== Whole-cell proteome of Saccharomyces cerevisiae BY4741 through a glucose–ethanol–glucose carbon-source shift (1 to 247 of 3966) ==

Baker's yeast cells, wild-type and a strain overexpressing GID12, were grown in glucose, shifted overnight to ethanol to force gluconeogenic growth, and then returned to glucose for recovery, with samples taken along the way. Gid12 binds the GID E3 ubiquitin ligase and blocks its substrate receptor Gid4, which normally tags gluconeogenic enzymes such as fructose-1,6-bisphosphatase for degradation when glucose returns. The measurements here pool all strains and time points into one picture of what the yeast cell contains.

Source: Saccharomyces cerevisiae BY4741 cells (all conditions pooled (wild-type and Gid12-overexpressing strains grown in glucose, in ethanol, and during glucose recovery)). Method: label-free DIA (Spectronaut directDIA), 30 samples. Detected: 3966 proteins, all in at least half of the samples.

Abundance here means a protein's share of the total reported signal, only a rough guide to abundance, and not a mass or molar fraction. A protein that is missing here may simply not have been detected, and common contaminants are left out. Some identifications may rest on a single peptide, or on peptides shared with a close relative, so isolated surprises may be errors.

gene	description	amount (%)	seen_in
TDH1	Glyceraldehyde-3-phosphate dehydrogenase 1	3.4	30/30
TEF1	Elongation factor 1-alpha	2.6	30/30
HSP26	Heat shock protein 26	1.4	30/30
ADH1	Alcohol dehydrogenase 1	1.4	30/30
ENO2	Enolase 2	1.1	30/30
PDC1	Pyruvate decarboxylase isozyme 1	1.1	30/30
SSA2	Heat shock protein SSA2	1	30/30
TDH2	Glyceraldehyde-3-phosphate dehydrogenase 2	1	30/30
GPM1	Phosphoglycerate mutase 1	0.96	30/30
PGK1	Phosphoglycerate kinase	0.94	30/30
FBA1	Fructose-bisphosphate aldolase	0.87	30/30
RPS1B	Small ribosomal subunit protein eS1B	0.83	30/30
CDC19	Pyruvate kinase 1	0.7	30/30
YEF3	Elongation factor 3A	0.66	30/30
EFT1	Elongation factor 2	0.65	30/30
RPS17A/RPS17B	Small ribosomal subunit protein eS17A	0.59	30/30
TDH3	Glyceraldehyde-3-phosphate dehydrogenase 3	0.58	30/30
POR1	Non-selective voltage-gated ion channel 1	0.57	30/30
SSB1	Ribosome-associated molecular chaperone SSB1	0.56	30/30
RPS27A/RPS27B	Small ribosomal subunit protein eS27A	0.55	30/30
HSP82	ATP-dependent molecular chaperone HSP82	0.51	30/30
RPS14A	Small ribosomal subunit protein uS11A	0.49	30/30
RPS0A	Small ribosomal subunit protein uS2A	0.48	30/30
ATP1	ATP synthase subunit alpha, mitochondrial	0.46	30/30
RPL12A/RPL12B	Large ribosomal subunit protein uL11A	0.45	30/30
ENO1	Enolase 1	0.45	30/30
RPS24A/RPS24B	Small ribosomal subunit protein eS24A	0.44	30/30
RPL8B	Large ribosomal subunit protein eL8B	0.44	30/30
ATP2	ATP synthase subunit beta, mitochondrial	0.44	30/30
RPS18A/RPS18B	Small ribosomal subunit protein uS13A	0.44	30/30
RPL7A	Large ribosomal subunit protein uL30A	0.43	30/30
RPL40A/RPL40B	Ubiquitin-ribosomal protein eL40A fusion protein	0.43	30/30
RPL38	Large ribosomal subunit protein eL38	0.42	30/30
RPL2A/RPL2B	Large ribosomal subunit protein uL2A	0.4	30/30
RPL18A/RPL18B	Large ribosomal subunit protein eL18A	0.39	30/30
SOD1	Superoxide dismutase [Cu-Zn]	0.39	30/30
RPL26B	Large ribosomal subunit protein uL24B	0.39	30/30
RPP2B	Large ribosomal subunit protein P2B	0.39	30/30
RPS16A/RPS16B	Small ribosomal subunit protein uS9A	0.38	30/30
CPR1	Peptidyl-prolyl cis-trans isomerase	0.38	30/30
RPP2A	Large ribosomal subunit protein P2A	0.38	30/30
PET9	ADP,ATP carrier protein 2	0.37	30/30
RPS19A/RPS19B	Small ribosomal subunit protein eS19A	0.37	30/30
TSA1	Peroxiredoxin TSA1	0.37	30/30
RPS4A/RPS4B	Small ribosomal subunit protein eS4A	0.37	30/30
TPI1	Triosephosphate isomerase	0.36	30/30
RPL34B/RPL34A	Large ribosomal subunit protein eL34B	0.36	30/30
PMA1	Plasma membrane ATPase 1	0.36	30/30
RPS3	Small ribosomal subunit protein uS3	0.35	30/30
ALD6	Magnesium-activated aldehyde dehydrogenase, cytosolic	0.35	30/30
RPS9A	Small ribosomal subunit protein uS4A	0.35	30/30
SSA1	Heat shock protein SSA1	0.35	30/30
RPL27A	Large ribosomal subunit protein eL27A	0.34	30/30
HEF3	Elongation factor 3B	0.34	30/30
RPL36B	Large ribosomal subunit protein eL36B	0.34	30/30
RPS22A/RPS22B	Small ribosomal subunit protein uS8A	0.33	30/30
RPL3	Large ribosomal subunit protein uL3	0.33	30/30
RPS12	Small ribosomal subunit protein eS12	0.33	30/30
RPP0	Large ribosomal subunit protein uL10	0.33	30/30
RPS6A/RPS6B	Small ribosomal subunit protein eS6A	0.32	30/30
RPS5	Small ribosomal subunit protein uS7	0.32	30/30
RPL4B	Large ribosomal subunit protein uL4B	0.32	30/30
RPS21A	Small ribosomal subunit protein eS21A	0.32	30/30
HSP12	12 kDa heat shock protein	0.31	30/30
RPL5	Large ribosomal subunit protein uL18	0.31	30/30
RPL19A/RPL19B	Large ribosomal subunit protein eL19A	0.31	30/30
TSL1	Trehalose synthase complex regulatory subunit TSL1	0.31	30/30
RPS2	Small ribosomal subunit protein uS5	0.31	30/30
RPL10	Large ribosomal subunit protein uL16	0.3	30/30
ACT1	Actin	0.3	30/30
YLR419W	Putative ATP-dependent RNA helicase YLR419W	0.29	30/30
AAT2	Aspartate aminotransferase, cytoplasmic	0.29	30/30
RPS11A/RPS11B	Small ribosomal subunit protein uS17A	0.29	30/30
TIF1	ATP-dependent RNA helicase eIF4A	0.29	30/30
ZEO1	Protein ZEO1	0.29	30/30
LOC1	60S ribosomal subunit assembly/export protein LOC1	0.29	30/30
RPL35A/RPL35B	Large ribosomal subunit protein uL29A	0.28	30/30
RPL17A	Large ribosomal subunit protein uL22A	0.28	30/30
RPS26A	Small ribosomal subunit protein eS26A	0.27	30/30
EFB1	Elongation factor 1-beta	0.27	30/30
ADH2	Alcohol dehydrogenase 2	0.27	30/30
RPS13	Small ribosomal subunit protein uS15	0.27	30/30
RPS8A/RPS8B	Small ribosomal subunit protein eS8A	0.27	30/30
RPL25	Large ribosomal subunit protein uL23	0.27	30/30
NUM1	Nuclear migration protein NUM1	0.26	30/30
ARO7	Chorismate mutase	0.26	30/30
RPL20A/RPL20B	Large ribosomal subunit protein eL20A	0.25	30/30
RPL1A/RPL1B	Large ribosomal subunit protein uL1A	0.24	30/30
RPS25B/RPS25A	Small ribosomal subunit protein eS25B	0.24	30/30
STM1	Suppressor protein STM1	0.24	30/30
RPL28	Large ribosomal subunit protein uL15	0.24	30/30
RPL13B/RPL13A	Large ribosomal subunit protein eL13B	0.23	30/30
ILV5	Ketol-acid reductoisomerase, mitochondrial	0.23	30/30
RPL15A	Large ribosomal subunit protein eL15A	0.22	30/30
LST8	Target of rapamycin complex subunit LST8	0.21	30/30
HTB2	Histone H2B.2	0.21	30/30
RPL4A	Large ribosomal subunit protein uL4A	0.21	30/30
RPL32	Large ribosomal subunit protein eL32	0.21	30/30
RPL33A	Large ribosomal subunit protein eL33A	0.21	30/30
HYP2	Eukaryotic translation initiation factor 5A-1	0.21	30/30
RPL26A	Large ribosomal subunit protein uL24A	0.21	30/30
FPR1	FK506-binding protein 1	0.21	30/30
RPL14A	Large ribosomal subunit protein eL14A	0.21	30/30
RPL24B	Large ribosomal subunit protein eL24B	0.2	30/30
PSA1	Mannose-1-phosphate guanyltransferase	0.2	30/30
RPS23A/RPS23B	Small ribosomal subunit protein uS12A	0.2	30/30
RPS15	Small ribosomal subunit protein uS19	0.2	30/30
RPL6A	Large ribosomal subunit protein eL6A	0.2	30/30
GOS1	Golgi SNAP receptor complex member 1	0.19	30/30
RPL11A/RPL11B	Large ribosomal subunit protein uL5A	0.19	30/30
PCK1	Phosphoenolpyruvate carboxykinase (ATP)	0.19	30/30
PGI1	Glucose-6-phosphate isomerase	0.19	30/30
NTH2	Probable trehalase	0.19	30/30
MLS1	Malate synthase 1	0.18	30/30
ALD4	Potassium-activated aldehyde dehydrogenase, mitochondrial	0.18	30/30
SSC1	Import motor subunit, mitochondrial	0.18	30/30
RPL21B	Large ribosomal subunit protein eL21B	0.18	30/30
RPL16A	Large ribosomal subunit protein uL13A	0.18	30/30
RPS20	Small ribosomal subunit protein uS10	0.18	30/30
SEC9	Protein transport protein SEC9	0.17	30/30
TEF4	Elongation factor 1-gamma 2	0.17	30/30
RPP1B	Large ribosomal subunit protein P1B	0.17	30/30
BMH1	Protein BMH1	0.17	30/30
ASC1	Small ribosomal subunit protein RACK1	0.17	30/30
PIR1	Cell wall mannoprotein PIR1	0.17	30/30
YHB1	Flavohemoprotein	0.17	30/30
HXK2	Hexokinase-2	0.16	30/30
RPS10B/RPS10A	Small ribosomal subunit protein eS10B	0.16	30/30
ACO1	Aconitate hydratase, mitochondrial	0.16	30/30
RPL31B	Large ribosomal subunit protein eL31B	0.16	30/30
LSP1	Sphingolipid long chain base-responsive protein LSP1	0.16	30/30
CIT1	Citrate synthase, mitochondrial	0.16	30/30
RPL17B	Large ribosomal subunit protein uL22B	0.16	30/30
SAH1	Adenosylhomocysteinase	0.16	30/30
IPP1	Inorganic pyrophosphatase	0.16	30/30
RPL9A	Large ribosomal subunit protein uL6A	0.16	30/30
RPL23A/RPL23B	Large ribosomal subunit protein uL14A	0.16	30/30
TMA19	Translationally-controlled tumor protein homolog	0.15	30/30
RPS7B	Small ribosomal subunit protein eS7B	0.15	30/30
HTA1/HTA2	Histone H2A.1	0.15	30/30
SSB2	Ribosome-associated molecular chaperone SSB2	0.15	30/30
PAB1	Polyadenylate-binding protein, cytoplasmic and nuclear	0.15	30/30
CDC48	Cell division control protein 48	0.14	30/30
RTN1	Reticulon-like protein 1	0.14	30/30
AHP1	Peroxiredoxin AHP1	0.14	30/30
ADK1	Adenylate kinase	0.14	30/30
RPL6B	Large ribosomal subunit protein eL6B	0.14	30/30
TY1B-ER1	Transposon Ty1-ER1 Gag-Pol polyprotein	0.14	30/30
MDH1	Malate dehydrogenase, mitochondrial	0.14	30/30
DPS1	Aspartate--tRNA ligase, cytoplasmic	0.14	30/30
SSZ1	Ribosome-associated complex subunit SSZ1	0.14	30/30
MRH1	Protein MRH1	0.14	30/30
HHF1	Histone H4	0.14	30/30
GPP1	Glycerol-1-phosphate phosphohydrolase 1	0.14	30/30
EGD2	Nascent polypeptide-associated complex subunit alpha	0.13	30/30
COR1	Cytochrome b-c1 complex subunit 1, mitochondrial	0.13	30/30
SSE1	Heat shock protein homolog SSE1	0.13	30/30
RPL16B	Large ribosomal subunit protein uL13B	0.13	30/30
FAS2	Fatty acid synthase subunit alpha	0.13	30/30
LPD1	Dihydrolipoyl dehydrogenase, mitochondrial	0.13	30/30
URA2	Multifunctional protein URA2	0.12	30/30
TRX2	Thioredoxin-2	0.12	30/30
RPS29A	Small ribosomal subunit protein uS14A	0.12	30/30
ACH1	Acetyl-CoA hydrolase	0.12	30/30
MMF1	Protein MMF1, mitochondrial	0.12	30/30
OLA1	Obg-like ATPase 1	0.12	30/30
PIL1	Sphingolipid long chain base-responsive protein PIL1	0.12	30/30
HSC82	ATP-dependent molecular chaperone HSC82	0.12	30/30
HSP60	Heat shock protein 60, mitochondrial	0.11	30/30
BAT2	Branched-chain-amino-acid aminotransferase, cytosolic	0.11	30/30
PBI2	Protease B inhibitor 2	0.11	30/30
RPL43A/RPL43B	Large ribosomal subunit protein eL43A	0.11	30/30
HSP10	10 kDa heat shock protein, mitochondrial	0.11	30/30
RPS1A	Small ribosomal subunit protein eS1A	0.11	30/30
SAM1	S-adenosylmethionine synthase 1	0.11	30/30
SPE3	Spermidine synthase SPE3	0.11	30/30
RPS7A	Small ribosomal subunit protein eS7A	0.11	30/30
RPL30	Large ribosomal subunit protein eL30	0.11	30/30
EGD1	Nascent polypeptide-associated complex subunit beta-1	0.11	30/30
GDH3	NADP-specific glutamate dehydrogenase 2	0.11	30/30
YNK1	Nucleoside diphosphate kinase	0.1	30/30
ECM33	Cell wall protein ECM33	0.1	30/30
APE3	Aminopeptidase Y	0.1	30/30
GLK1	Glucokinase-1	0.1	30/30
SPT5	Transcription elongation factor SPT5	0.1	30/30
GDA1	Guanosine-diphosphatase	0.1	30/30
RPP1A	Large ribosomal subunit protein P1A	0.1	30/30
ICL1	Isocitrate lyase	0.1	30/30
FAS1	Fatty acid synthase subunit beta	0.1	30/30
RPS30A/RPS30B	Small ribosomal subunit protein eS30A	0.1	30/30
PDB1	Pyruvate dehydrogenase E1 component subunit beta, mitochondrial	0.098	30/30
THS1	Threonine--tRNA ligase, cytoplasmic	0.097	30/30
BGL2	Glucan 1,3-beta-glucosidase	0.096	30/30
GUS1	Glutamate--tRNA ligase, cytoplasmic	0.096	30/30
RPL37B	Large ribosomal subunit protein eL37B	0.095	30/30
NCR1	NPC intracellular sterol transporter 1-related protein 1	0.094	30/30
ALA1	Alanine--tRNA ligase, mitochondrial	0.094	30/30
TKL1	Transketolase 1	0.094	30/30
ACS1	Acetyl-coenzyme A synthetase 1	0.094	30/30
GSP1	GTP-binding nuclear protein GSP1/CNR1	0.091	30/30
SFT1	Protein transport protein SFT1	0.09	30/30
RPS29B	Small ribosomal subunit protein uS14B	0.09	30/30
PYC2	Pyruvate carboxylase 2	0.089	30/30
VMA4	V-type proton ATPase subunit E	0.089	30/30
PCL7	PHO85 cyclin-7	0.089	28/30
QCR2	Cytochrome b-c1 complex subunit 2, mitochondrial	0.088	30/30
CYB5	Cytochrome b5	0.087	30/30
DED81	Asparagine--tRNA ligase, cytoplasmic	0.087	30/30
OM45	Mitochondrial outer membrane protein OM45	0.087	30/30
PRE3	Proteasome subunit beta type-1	0.086	30/30
DUG1	Cys-Gly metallodipeptidase DUG1	0.086	30/30
SUI3	Eukaryotic translation initiation factor 2 subunit beta	0.085	30/30
FUI1	Uridine permease	0.085	30/30
KGD2	Dihydrolipoyllysine-residue succinyltransferase component of 2-oxoglutarate dehydrogenase complex, mitochondrial	0.085	30/30
KAR2	Endoplasmic reticulum chaperone BiP	0.084	30/30
RPS0B	Small ribosomal subunit protein uS2B	0.083	30/30
NOP12	Nucleolar protein 12	0.083	30/30
KRS1	Lysine--tRNA ligase, cytoplasmic	0.083	30/30
ABP1	Actin-binding protein	0.082	30/30
IDH1	Isocitrate dehydrogenase [NAD] subunit 1, mitochondrial	0.082	30/30
GND1	6-phosphogluconate dehydrogenase, decarboxylating 1	0.081	30/30
ARO9	Aromatic amino acid aminotransferase 2	0.081	30/30
HSP104	Heat shock protein 104	0.08	30/30
CPR3	Peptidyl-prolyl cis-trans isomerase C, mitochondrial	0.08	30/30
HTZ1	Histone H2A.Z	0.08	30/30
NSR1	Nuclear localization sequence-binding protein	0.079	30/30
VMA2	V-type proton ATPase subunit B	0.079	30/30
SHM2	Serine hydroxymethyltransferase, cytosolic	0.079	30/30
NTF2	Nuclear transport factor 2	0.078	30/30
VAS1	Valine--tRNA ligase, mitochondrial	0.078	30/30
SEC53	Phosphomannomutase	0.078	30/30
CYS3	Cystathionine gamma-lyase	0.078	30/30
RPS9B	Small ribosomal subunit protein uS4B	0.078	30/30
CDC60	Leucine--tRNA ligase, cytoplasmic	0.078	30/30
FUM1	Fumarate hydratase, mitochondrial	0.077	30/30
DYN2	Dynein light chain 1, cytoplasmic	0.077	30/30
PFK1	ATP-dependent 6-phosphofructokinase subunit alpha	0.076	30/30
TAL1	Transaldolase	0.076	30/30
RNR2	Ribonucleoside-diphosphate reductase small chain 1	0.075	30/30
RPS21B	Small ribosomal subunit protein eS21B	0.075	30/30
HOM2	Aspartate-semialdehyde dehydrogenase	0.074	30/30
LEU4	2-isopropylmalate synthase	0.073	30/30
GPD1	Glycerol-3-phosphate dehydrogenase [NAD(+)] 1	0.073	30/30
VMA1	V-type proton ATPase catalytic subunit A	0.073	30/30
COF1	Cofilin	0.072	30/30
VAM10	Vacuolar morphogenesis protein 10	0.072	30/30
PGM2	Phosphoglucomutase 2	0.072	30/30

Glycolytic and fermentative enzymes (TDH1, ADH1, ENO2, PDC1, PGK1, FBA1) lead the ranking alongside translation elongation factors and many ribosomal proteins, as expected for yeast that spends much of the experiment fermenting glucose. The small heat shock protein HSP26 also ranks near the top, consistent with the inclusion of cells from the ethanol phase, when stress-induced chaperones rise. Because strains and carbon-source conditions are pooled, levels of gluconeogenic and glucose-repressed enzymes reflect an average over very different physiological states.